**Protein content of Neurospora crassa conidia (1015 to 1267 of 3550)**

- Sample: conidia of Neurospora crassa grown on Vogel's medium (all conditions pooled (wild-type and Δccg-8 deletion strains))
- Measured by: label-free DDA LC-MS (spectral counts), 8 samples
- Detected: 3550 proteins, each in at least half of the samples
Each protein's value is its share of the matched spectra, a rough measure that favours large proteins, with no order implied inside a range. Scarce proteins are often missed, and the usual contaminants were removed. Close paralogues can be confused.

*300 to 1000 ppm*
{"Gene": "65E11.030", "Name": "Imidazoleglycerol-phosphate dehydratase"}
{"Gene": "casA", "Name": "Metacaspase-1A"}
{"Gene": "cef-1", "Name": "Pre-mRNA-splicing factor cef-1"}
{"Gene": "cox-2", "Name": "Cytochrome c oxidase subunit 2"}
{"Gene": "cpyA", "Name": "Carboxypeptidase Y homolog A"}
{"Gene": "crf8-1", "Name": "TBP associated factor"}
{"Gene": "csn-6", "Name": "COP9 signalosome complex subunit 6"}
{"Gene": "ddi-1", "Name": "DNA damage-inducible protein 1"}
{"Gene": "erg-6", "Name": "Probable squalene synthase"}
{"Gene": "fkr-4", "Name": "FK506-binding protein 4"}
{"Gene": "fmp-52", "Name": "Protein fmp-52, mitochondrial"}
{"Gene": "gtp-14", "Name": "Ypt/Rab-type GTPase Rab7"}
{"Gene": "het-c", "Name": "Glycine rich protein"}
{"Gene": "mdk-1", "Name": "cyclin-dependent kinase"}
{"Gene": "met-6", "Name": "Folylpolyglutamate synthase"}
{"Gene": "mob-2a", "Name": "MOB-2A"}
{"Gene": "NCU00102", "Name": "P-loop containing nucleoside triphosphate hydrolase protein"}
{"Gene": "NCU00476", "Name": "UPF0023 family protein"}
{"Gene": "NCU00644", "Name": "ATP synthase subunit G"}
{"Gene": "NCU00867", "Name": "Hemerythrin-like domain-containing protein"}
{"Gene": "NCU01024", "Name": "MICOS complex subunit MIC12"}
{"Gene": "NCU01190", "Name": "DUF410 domain-containing protein"}
{"Gene": "NCU01323", "Name": "Structural maintenance of chromosomes protein"}
{"Gene": "NCU01652", "Name": "O-acetylhomoserine"}
{"Gene": "NCU01689", "Name": "Mitochondrial DNA replication protein YHM2, variant"}
{"Gene": "NCU02291", "Name": "Glutaryl-CoA dehydrogenase"}
{"Gene": "NCU02358", "Name": "Protein SDS23"}
{"Gene": "NCU02547", "Name": "Thioredoxin-like fold domain-containing protein"}
{"Gene": "NCU03020", "Name": "IdgA domain-containing protein"}
{"Gene": "NCU03108", "Name": "Glutamate carboxypeptidase"}
{"Gene": "NCU03556", "Name": "Peroxisomal membrane protein Pmp47"}
{"Gene": "NCU03572", "Name": "SWI-SNF complex subunit"}
{"Gene": "NCU04051", "Name": "GCN20"}
{"Gene": "NCU04166", "Name": "Nucleolar GTP-binding protein 2"}
{"Gene": "NCU04212", "Name": "TPR domain-containing protein"}
{"Gene": "NCU04280", "Name": "Aconitate hydratase, mitochondrial"}
{"Gene": "NCU05342", "Name": "3'(2'),5'-bisphosphate nucleotidase"}
{"Gene": "NCU05535", "Name": "NAD(P)-binding protein"}
{"Gene": "NCU05591", "Name": "ABC transporter CDR4"}
{"Gene": "NCU06017", "Name": "Thiosulfate sulfurtransferase"}
{"Gene": "NCU06242", "Name": "Lectin family integral membrane protein"}
{"Gene": "NCU06278", "Name": "Elongation factor 2"}
{"Gene": "NCU06361", "Name": "Reticulon-like protein"}
{"Gene": "NCU06383", "Name": "UPF0075 domain-containing protein"}
{"Gene": "NCU06417", "Name": "Uracil-5-carboxylate decarboxylase"}
{"Gene": "NCU06536", "Name": "Serine-threonine rich protein"}
{"Gene": "NCU06970", "Name": "ribose-phosphate diphosphokinase"}
{"Gene": "NCU07069", "Name": "Pre-mRNA splicing factor"}
{"Gene": "NCU07133", "Name": "Metallo-beta-lactamase superfamily protein"}
{"Gene": "NCU07731", "Name": "SAP domain-containing protein"}
{"Gene": "NCU07832", "Name": "Pre-mRNA processing splicing factor 8"}
{"Gene": "NCU07966", "Name": "P-type Na(+) transporter"}
{"Gene": "NCU08145", "Name": "Succinyl-CoA:3-ketoacid-coenzyme A transferase"}
{"Gene": "NCU08340", "Name": "ADP-ribosylation factor"}
{"Gene": "NCU08550", "Name": "BTB domain-containing protein"}
{"Gene": "NCU08931", "Name": "thioredoxin-dependent peroxiredoxin"}
{"Gene": "NCU08951", "Name": "H/ACA ribonucleoprotein complex subunit 2"}
{"Gene": "NCU08957", "Name": "DUF3824 domain-containing protein"}
{"Gene": "NCU09090", "Name": "Phosphopantothenate-cysteine ligase"}
{"Gene": "NCU09161", "Name": "Protein DOM34 homolog"}
{"Gene": "NCU09537", "Name": "Rho-GTPase-activating protein 8"}
{"Gene": "NCU09864", "Name": "2-oxoisovalerate dehydrogenase subunit alpha"}
{"Gene": "NCU11357", "Name": "Pre-mRNA-processing factor 19"}
{"Gene": "NCU11370", "Name": "6-phosphogluconate dehydrogenase 2"}
{"Gene": "NCU17258", "Name": "Hemerythrin-like domain-containing protein"}
{"Gene": "nde-1", "Name": "Mitochondrial NADH dehydrogenase"}
{"Gene": "npc-1", "Name": "Nascent polypeptide-associated complex subunit alpha"}
{"Gene": "pda-1", "Name": "Porphobilinogen deaminase"}
{"Gene": "phr", "Name": "Deoxyribodipyrimidine photo-lyase"}
{"Gene": "rps-29", "Name": "Small ribosomal subunit protein uS14"}
{"Gene": "stt4", "Name": "1-phosphatidylinositol 4-kinase"}
{"Gene": "tob55", "Name": "Mitochondrial outer membrane beta-barrel protein Tob55"}
{"Gene": "vsp-6", "Name": "Sorting nexin-41"}

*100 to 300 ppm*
{"Gene": "ad-7", "Description": "Amidophosphoribosyltransferase"}
{"Gene": "aro-7", "Description": "Phospho-2-dehydro-3-deoxyheptonate aldolase"}
{"Gene": "B2J23.070", "Description": "Acyl-protein thioesterase 1"}
{"Gene": "con-13", "Description": "Conidiation-specific protein 13"}
{"Gene": "crf3-1", "Description": "SNF2-family ATP dependent chromatin remodeling factor snf21"}
{"Gene": "csn-4", "Description": "COP9 signalosome complex subunit 4"}
{"Gene": "cys-2", "Description": "Assimilatory sulfite reductase"}
{"Gene": "dpm", "Description": "Dolichol-phosphate mannosyltransferase subunit 1"}
{"Gene": "end-3", "Description": "Actin cytoskeleton-regulatory complex protein end-3"}
{"Gene": "fkr-5", "Description": "FK506-binding protein 2"}
{"Gene": "get3", "Description": "ATPase get3"}
{"Gene": "gh31-2", "Description": "alpha-glucosidase"}
{"Gene": "gh47-5", "Description": "alpha-1,2-Mannosidase"}
{"Gene": "hda-3", "Description": "histone deacetylase"}
{"Gene": "hgt-1", "Description": "MFS monosaccharide transporter"}
{"Gene": "inl", "Description": "inositol-3-phosphate synthase"}
{"Gene": "jip5", "Description": "WD repeat-containing protein jip5"}
{"Gene": "mic-33", "Description": "Putative mitochondrial 2-oxoglutarate/malate carrier protein"}
{"Gene": "mig-2", "Description": "NADPH dehydrogenase"}
{"Gene": "mrpl11", "Description": "Large ribosomal subunit protein uL10m"}
{"Gene": "mrpl17", "Description": "Large ribosomal subunit protein mL46"}
{"Gene": "mrpl3", "Description": "Large ribosomal subunit protein mL44"}
{"Gene": "mrpl40", "Description": "Large ribosomal subunit protein uL24m"}
{"Gene": "NCU00057", "Description": "Ubiquinol cytochrome-c reductase assembly protein Cbp3"}
{"Gene": "NCU00236", "Description": "Flavoprotein oxygenase"}
{"Gene": "NCU00379", "Description": "Guanine nucleotide-exchange factor SEC12"}
{"Gene": "NCU00395", "Description": "mRNA processing protein"}
{"Gene": "NCU00424", "Description": "Spo76 protein"}
{"Gene": "NCU00444", "Description": "Transcription initiation factor TFIID subunit 14"}
{"Gene": "NCU00725", "Description": "Epsin-3"}
{"Gene": "NCU00903", "Description": "Beta-flanking protein"}
{"Gene": "NCU00963", "Description": "Methylenetetrahydrofolate dehydrogenase"}
{"Gene": "NCU00985", "Description": "Hydrolase"}
{"Gene": "NCU01108", "Description": "SMP domain-containing protein"}
{"Gene": "NCU01177", "Description": "NAD dependent epimerase/dehydratase"}
{"Gene": "NCU01183", "Description": "GTP-binding protein 1"}
{"Gene": "NCU01247", "Description": "SCD domain-containing protein"}
{"Gene": "NCU01255", "Description": "Mitochondrial dynamin GTPase"}
{"Gene": "NCU01428", "Description": "5-hydroxyisourate hydrolase"}
{"Gene": "NCU01440", "Description": "Myosin-2"}
{"Gene": "NCU01446", "Description": "Uracil phosphoribosyltransferase"}
{"Gene": "NCU01468", "Description": "Translation initiation factor eIF2B subunit delta"}
{"Gene": "NCU01510", "Description": "Meiotically up-regulated 190 protein"}
{"Gene": "NCU01511", "Description": "Urease accessory protein ureG"}
{"Gene": "NCU01611", "Description": "Carnitine acetyl transferase"}
{"Gene": "NCU01665", "Description": "KH domain-containing protein"}
{"Gene": "NCU01751", "Description": "ATP-binding cassette protein"}
{"Gene": "NCU01758", "Description": "Selenoprotein O"}
{"Gene": "NCU01902", "Description": "Glucosamine 6-phosphate N-acetyltransferase"}
{"Gene": "NCU01913", "Description": "Pre-mRNA splicing factor"}
{"Gene": "NCU01981", "Description": "Translation factor sui1"}
{"Gene": "NCU02079", "Description": "Cyclin-dependent kinases regulatory subunit"}
{"Gene": "NCU02349", "Description": "UDP-glucose:glycoprotein glucosyltransferase"}
{"Gene": "NCU02399", "Description": "Uncharacterized protein"}
{"Gene": "NCU02428", "Description": "Nucleolar essential protein 1"}
{"Gene": "NCU02475", "Description": "Glycine cleavage system P protein"}
{"Gene": "NCU02508", "Description": "Sm domain-containing protein"}
{"Gene": "NCU02511", "Description": "tRNA (Cytosine-5-)-methyltransferase NCL1"}
{"Gene": "NCU02734", "Description": "Citrate lyase beta subunit"}
{"Gene": "NCU02798", "Description": "Dihydroneopterin aldolase/epimerase domain-containing protein"}
{"Gene": "NCU02800", "Description": "Arsenite resistance protein Ars2"}
{"Gene": "NCU02966", "Description": "Pre-mRNA-splicing factor PRP46"}
{"Gene": "NCU02967", "Description": "Ankyrin repeat domain-containing protein"}
{"Gene": "NCU02979", "Description": "AMP deaminase"}
{"Gene": "NCU02998", "Description": "Nicotinate-nucleotide pyrophosphorylase [carboxylating]"}
{"Gene": "NCU03039", "Description": "Splicing factor U2AF subunit"}
{"Gene": "NCU03079", "Description": "PhoD-like phosphatase domain-containing protein"}
{"Gene": "NCU03151", "Description": "Peroxisomal membrane protein"}
{"Gene": "NCU03217", "Description": "MRS7 family protein"}
{"Gene": "NCU03258", "Description": "Oxysterol-binding protein"}
{"Gene": "NCU03263", "Description": "Transmembrane protein"}
{"Gene": "NCU03548", "Description": "Translation initiation factor eIF2B subunit gamma"}
{"Gene": "NCU03632", "Description": "Protein farnesyltransferase/geranylgeranyltransferase type-1 subunit alpha"}
{"Gene": "NCU03696", "Description": "Nitroreductase"}
{"Gene": "NCU03704", "Description": "Ubiquitin carboxyl-terminal hydrolase"}
{"Gene": "NCU03803", "Description": "Sorbitol utilization protein SOU2"}
{"Gene": "NCU03830", "Description": "Uncharacterized protein"}
{"Gene": "NCU03882", "Description": "Tctex-1"}
{"Gene": "NCU03888", "Description": "DUF500 and SH3 domain-containing protein"}
{"Gene": "NCU03913", "Description": "3-methyl-2-oxobutanoate dehydrogenase (2-methylpropanoyl-transferring)"}
{"Gene": "NCU03990", "Description": "RRM domain-containing protein"}
{"Gene": "NCU04047", "Description": "Srp40 C-terminal domain-containing protein"}
{"Gene": "NCU04115", "Description": "Clathrin light chain"}
{"Gene": "NCU04169", "Description": "Uncharacterized protein"}
{"Gene": "NCU04256", "Description": "Interferon-related developmental regulator N-terminal domain-containing protein"}
{"Gene": "NCU04266", "Description": "Uncharacterized protein"}
{"Gene": "NCU04405", "Description": "Mago nashi protein"}
{"Gene": "NCU04471", "Description": "SCP domain-containing protein"}
{"Gene": "NCU04637", "Description": "BAR adaptor protein RVS167"}
{"Gene": "NCU04826", "Description": "ELK domain-containing protein"}
{"Gene": "NCU04946", "Description": "Mitochondrial outer membrane protein OM14 C-terminal domain-containing protein"}
{"Gene": "NCU05151", "Description": "Phosphoketolase"}
{"Gene": "NCU05234", "Description": "GTP-binding protein ryh1"}
{"Gene": "NCU05305", "Description": "DNA-directed RNA polymerases I, II, and III subunit RPABC1"}
{"Gene": "NCU05375", "Description": "MUC1 Extracellular alpha-1,4-glucan glucosidase"}
{"Gene": "NCU05525", "Description": "DUF833 domain-containing protein"}
{"Gene": "NCU05542", "Description": "Xanthine phosphoribosyltransferase 1"}
{"Gene": "NCU05797", "Description": "U5 snRNP complex subunit"}
{"Gene": "NCU05819", "Description": "DUF1237 domain-containing protein"}
{"Gene": "NCU05974", "Description": "Glycosidase"}
{"Gene": "NCU06086", "Description": "Regulatory protein suaprga1"}
{"Gene": "NCU06108", "Description": "UPF0135 protein"}
{"Gene": "NCU06153", "Description": "Monooxygenase"}
{"Gene": "NCU06199", "Description": "RNA binding protein Jsn1"}
{"Gene": "NCU06201", "Description": "Cell wall biogenesis protein Ecm15"}
{"Gene": "NCU06284", "Description": "Vacuolar protein sorting-associated protein 35"}
{"Gene": "NCU06290", "Description": "Thiaminase-2/PQQC domain-containing protein"}
{"Gene": "NCU06338", "Description": "DNA topoisomerase 2"}
{"Gene": "NCU06360", "Description": "histidinol-phosphate transaminase"}
{"Gene": "NCU06403", "Description": "NCA2-domain-containing protein"}
{"Gene": "NCU06446", "Description": "Uncharacterized protein"}
{"Gene": "NCU06587", "Description": "Mitochondrial fission process protein 1"}
{"Gene": "NCU06616", "Description": "S-adenosylmethionine-dependent methyltransferase"}
{"Gene": "NCU06720", "Description": "Carboxypeptidase"}
{"Gene": "NCU06892", "Description": "40S ribosomal protein S20"}
{"Gene": "NCU06974", "Description": "Histidinol-phosphatase"}
{"Gene": "NCU07167", "Description": "Isoflavone reductase"}
{"Gene": "NCU07318", "Description": "Mannitol-1-phosphate 5-dehydrogenase"}
{"Gene": "NCU07320", "Description": "Phosphatidylinositol transporter"}
{"Gene": "NCU07415", "Description": "Proline iminopeptidase"}
{"Gene": "NCU07437", "Description": "Eukaryotic translation initiation factor 1A"}
{"Gene": "NCU07439", "Description": "Conidiation-specific protein 6"}
{"Gene": "NCU07548", "Description": "RRM domain-containing protein"}
{"Gene": "NCU07666", "Description": "DUF1014 domain-containing protein"}
{"Gene": "NCU07746", "Description": "F-box domain-containing protein"}
{"Gene": "NCU07814", "Description": "Sugar phosphate phosphatase"}
{"Gene": "NCU07851", "Description": "Superoxide dismutase 1 copper chaperone"}
{"Gene": "NCU07857", "Description": "60S ribosomal protein L34"}
{"Gene": "NCU07864", "Description": "60S ribosome biogenesis protein Mak11"}
{"Gene": "NCU07925", "Description": "ADP-ribose 1''-phosphate phosphatase"}
{"Gene": "NCU07947", "Description": "Glycolipid transfer protein HET-C2"}
{"Gene": "NCU08040", "Description": "NEDD8-activating enzyme E1 regulatory subunit"}
{"Gene": "NCU08095", "Description": "Uncharacterized protein"}
{"Gene": "NCU08130", "Description": "Uncharacterized protein"}
{"Gene": "NCU08146", "Description": "Dol-P-Man:Man(5)GlcNAc(2)-PP-Dol alpha-1,3-mannosyltransferase"}
{"Gene": "NCU08229", "Description": "Uncharacterized protein"}
{"Gene": "NCU08319", "Description": "Developmental regulator flbA, variant"}
{"Gene": "NCU08356", "Description": "Acetamidase"}
{"Gene": "NCU08382", "Description": "Peroxisomal half ABC transporter"}
{"Gene": "NCU08427", "Description": "Activator 1 subunit 3"}
{"Gene": "NCU08436", "Description": "Alpha/beta hydrolase"}
{"Gene": "NCU08469", "Description": "Beta-lactamase-related domain-containing protein"}
{"Gene": "NCU08505", "Description": "DUF866 domain-containing protein"}
{"Gene": "NCU08824", "Description": "Molybdopterin binding domain-containing protein"}
{"Gene": "NCU09043", "Description": "Caleosin domain-containing protein"}
{"Gene": "NCU09138", "Description": "Peroxisomal dehydratase"}
{"Gene": "NCU09174", "Description": "G domain-containing protein"}
{"Gene": "NCU09176", "Description": "Uncharacterized protein"}
{"Gene": "NCU09202", "Description": "non-specific serine/threonine protein kinase"}
{"Gene": "NCU09259", "Description": "NTF2 domain-containing protein"}
{"Gene": "NCU09499", "Description": "Uncharacterized protein"}
{"Gene": "NCU09553", "Description": "3-hydroxybutyryl CoA dehydrogenase"}
{"Gene": "NCU09572", "Description": "Actin-related protein 2/3 complex subunit 3"}
{"Gene": "NCU09696", "Description": "Signal recognition particle 54 kDa protein"}
{"Gene": "NCU09810", "Description": "Succinyl-CoA synthetase subunit alpha"}
{"Gene": "NCU09843", "Description": "WD repeat containing protein 57"}
{"Gene": "NCU09980", "Description": "DUF255 domain-containing protein"}
{"Gene": "NCU11259", "Description": "SAP domain-containing protein"}
{"Gene": "NCU16790", "Description": "Cell division control protein 73 C-terminal domain-containing protein"}
{"Gene": "NCU17030", "Description": "Heterogeneous nuclear ribonucleoprotein HRP1"}
{"Gene": "nhp-1", "Description": "Non-histone chromosomal protein 6"}
{"Gene": "nic-4", "Description": "Kynurenine-oxoglutarate transaminase 1"}
{"Gene": "nuo-12.3", "Description": "NADH-ubiquinone oxidoreductase 12 kDa subunit, mitochondrial"}
{"Gene": "nuo14", "Description": "NADH dehydrogenase [ubiquinone] 1 alpha subcomplex subunit 13"}
{"Gene": "nuo14.8", "Description": "NADH-ubiquinone oxidoreductase 14.8 kDa subunit"}
{"Gene": "nuo20.9", "Description": "NADH-ubiquinone oxidoreductase 20.9 kDa subunit"}
{"Gene": "nuo21.3c", "Description": "NADH-ubiquinone oxidoreductase 23 kDa subunit, mitochondrial"}
{"Gene": "pcn", "Description": "Proliferating cell nuclear antigen"}
{"Gene": "pdx-4", "Description": "pyridoxal 5'-phosphate synthase"}
{"Gene": "rac-1", "Description": "Small GTPase RAC"}
{"Gene": "rpl-24", "Description": "Large ribosomal subunit protein eL24"}
{"Gene": "rps-28", "Description": "Small ribosomal subunit protein eS28"}
{"Gene": "rsm23", "Description": "Small ribosomal subunit protein mS29"}
{"Gene": "srdB", "Description": "Cupin-domain-containing oxidoreductase srdB"}
{"Gene": "stk-52", "Description": "Serine/threonine-protein kinase RIO1"}
{"Gene": "tom20", "Description": "Mitochondrial import receptor subunit tom20"}
{"Gene": "vma-8", "Description": "V-type proton ATPase subunit D"}
{"Gene": "vsp-3", "Description": "Vacuolar-sorting protein snf7"}
{"Gene": "xdh-1", "Description": "xanthine dehydrogenase"}
{"Gene": "ylo-1", "Description": "Beta-apo-4'-carotenal oxygenase"}